== MYH10 (Myosin, heavy chain 10, non-muscle) in Gallus gallus ==

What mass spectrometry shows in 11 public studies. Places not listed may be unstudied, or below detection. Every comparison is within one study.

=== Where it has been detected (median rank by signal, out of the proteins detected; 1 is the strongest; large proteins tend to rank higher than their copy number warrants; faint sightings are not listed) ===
- embryonic fibroblasts	rank 9 of 2300 (1 study)
- bursa of Fabricius (Gallus gallus with Reticuloendotheliosis virus)	rank 130 of 5600 (1 study)
- chondrogenic micromass culture	rank 190 of 5900 (1 study)
- midbrain	rank 210 of 5800 (1 study)
- brain	rank 270 of 6300 (1 study)
- DT40 cells	rank 600 of 5100 (2 studies, 390 to 800)
- liver	rank 630 of 3300 (2 studies, 560 to 710)
- skeletal muscle	rank 470 of 1000 (1 study)

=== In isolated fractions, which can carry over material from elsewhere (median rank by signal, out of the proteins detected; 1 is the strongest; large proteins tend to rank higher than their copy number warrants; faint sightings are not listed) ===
- pectoralis major muscle, sarcoplasmic reticulum	rank 340 of 1700 (1 study)
- DT40 cells, chromatin	rank 930 of 4200 (1 study)

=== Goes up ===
- chondrogenic micromass cultures from chicken embryonic limb bud chondroprogenitor cells; day 15 vs day 1 of chondrogenic culture: 2-fold (n=3)
- chondrogenic micromass cultures from chicken embryonic limb bud chondroprogenitor cells; day 6 vs day 1 of chondrogenic culture: 1.7-fold (n=3)

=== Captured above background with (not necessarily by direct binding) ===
- pull-downs of centriolar satellites from sucrose gradient fractions of chicken STIL knockout DT40 cells expressing PCM1-GFP; anti-GFP pull-down of PCM1-GFP vs IgG control pull-down, in STIL knockout cells: quantified only in anti-GFP PCM1 (n=4)
- pull-downs of centriolar satellites from sucrose gradient fractions of chicken CEP152 knockout DT40 cells expressing PCM1-GFP; anti-GFP pull-down of PCM1-GFP vs IgG control pull-down, in CEP152 knockout cells: quantified only in anti-GFP PCM1 (n=3)

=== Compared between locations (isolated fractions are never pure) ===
- Gallus gallus embryo cells; migrasomes (trypsin) vs cell body: 1.7-fold higher (n=2)